Title: TG 20:4_36:4

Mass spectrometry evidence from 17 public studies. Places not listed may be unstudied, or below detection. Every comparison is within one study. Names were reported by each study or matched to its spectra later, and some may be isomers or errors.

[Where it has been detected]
* blood plasma (Homo sapiens)	4 studies
* liver (Mus musculus)	2 studies
* blood plasma (Mus musculus)	2 studies
* blood serum (Homo sapiens)	1 study
* adipose stem cells (Homo sapiens)	1 study
* umbilical cord blood plasma (Homo sapiens)	1 study
* MCF-7 cells (Homo sapiens)	1 study
* feces (Homo sapiens)	1 study
* A549 cells (Homo sapiens)	1 study
* bone marrow-derived macrophages (Mus musculus)	1 study
* liver tumor (Mus musculus)	1 study
* white adipose tissue (Myotis lucifugus)	1 study
* liver (Rattus norvegicus)	1 study

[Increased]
* plasma of mice bearing A375 human melanoma xenografts; long-chain triglyceride ketogenic diet vs control diet: 3.7× (n=11)
* plasma of mice bearing A375 human melanoma xenografts; LCT-MCT ketogenic diet vs control diet: 3.6× (n=10)
* plasma of mice bearing WM3000 human melanoma xenografts; long-chain triglyceride ketogenic diet vs control diet: 5.7× (n=12)
* plasma of mice bearing WM3000 human melanoma xenografts; LCT-MCT ketogenic diet vs control diet: 6.3× (n=12); this study has 2 more such comparisons
* blood plasma of adult male FVB/NJ mice; streptozotocin-induced diabetes (16 weeks) vs non-diabetic vehicle: 3.2× (n=6)
* bone marrow-derived macrophages from male C57BL/6J mice; acetylated LDL preload vs untreated: 3× (n=4)
* bone marrow-derived macrophages from male C57BL/6J mice; TLR3 ligand (48 h) vs untreated: 2.5× (n=4)
* bone marrow-derived macrophages from male C57BL/6J mice; TLR4 ligand (48 h) vs untreated: 3.1× (n=4)
* bone marrow-derived macrophages from male C57BL/6J mice; TLR2 ligand (48 h) vs no ligand, both preloaded with acetylated LDL: 1.6× (n=4); this study has 4 more such comparisons
* bone marrow-derived macrophages differentiated in culture from C57BL/6J mice; TLR3 ligand (24 h) vs untreated: 1.8× (n=4)
* bone marrow-derived macrophages differentiated in culture from C57BL/6J mice; TLR4 ligand (24 h) vs untreated: 1.7× (n=4)
* bone marrow-derived macrophages differentiated in culture from C57BL/6J mice; TLR3 ligand (48 h) vs untreated: 2.7× (n=4)
* bone marrow-derived macrophages differentiated in culture from C57BL/6J mice; TLR4 ligand (48 h) vs untreated: 1.7× (n=4)
* bone marrow-derived macrophages from C57BL/6J mice; TLR2 ligand (48 h) vs untreated: 1.6× (n=4)
* bone marrow-derived macrophages from C57BL/6J mice; TLR3 ligand (48 h) vs untreated: 3.1× (n=4)
* bone marrow-derived macrophages from C57BL/6J mice; TLR4 ligand (48 h) vs untreated: 2.3× (n=4)
* bone marrow-derived macrophages from C57BL/6J mice; TLR7 ligand (48 h) vs untreated: 1.9× (n=4); this study has 2 more such comparisons
* bone marrow-derived macrophages from C57BL/6J mice, wild-type; interferon-beta vs untreated: 1.6× (n=4)
* bone marrow-derived macrophages from C57BL/6J mice, wild-type; TLR3 ligand vs untreated: 2× (n=4)
* bone marrow-derived macrophages from C57BL/6J mice, wild-type; TLR4 ligand vs untreated: 1.8× (n=4)
* bone marrow-derived macrophages from C57BL/6J mice, wild-type; TLR4 ligand plus interferon-gamma vs untreated: 3.2× (n=4)
* bone marrow-derived macrophages from C57BL/6J mice, IFNAR knockout; TLR4 ligand plus interferon-gamma vs untreated, in IFNAR knockout cells: 6.2× (n=4)
* liver of adult male C57BL/6N mice; high fat diet vs control diet, both PBS injected: 3.4× (n=4)
* hepatocellular carcinoma tumor tissue of adult male C57BL/6N mice vs liver of adult male C57BL/6N mice; tumor vs adjacent liver, high fat diet with diethylnitrosamine: 3.1× (n=4)
* human MCF-7 breast cancer cells; giredestrant (1 nM, 7 days) vs DMSO: 3.2× (n=4)
* human MCF-7 breast cancer cells; palbociclib (200 nM, 7 days) vs DMSO: 1.7× (n=4)
* human MCF-7 breast cancer cells; giredestrant plus palbociclib (7 days) vs DMSO: 11× (n=4)

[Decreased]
* liver of adult male mice; chronic 10% CCl4 vs olive oil control: 2.8× (n=6)
* liver of adult male mice; acute 5% CCl4 vs olive oil control: 1.5× (n=6)